**Heat shock protein (TGGT1_324600) in Toxoplasma gondii [S7V3T7]**

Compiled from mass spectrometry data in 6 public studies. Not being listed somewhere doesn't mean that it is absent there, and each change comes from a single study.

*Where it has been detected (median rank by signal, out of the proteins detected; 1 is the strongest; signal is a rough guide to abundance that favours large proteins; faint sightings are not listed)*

tachyzoites	#42 of 4400 (3 studies, 42 to 120)
cultured cells	#70 of 2600 (1 study)

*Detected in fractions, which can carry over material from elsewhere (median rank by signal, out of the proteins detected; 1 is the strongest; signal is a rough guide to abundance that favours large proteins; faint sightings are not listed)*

tachyzoites, cytoskeleton	#15 of 980 (1 study)

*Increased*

cultured human cells | Toxoplasma gondii infection vs uninfected | quantified only in infected (n=6)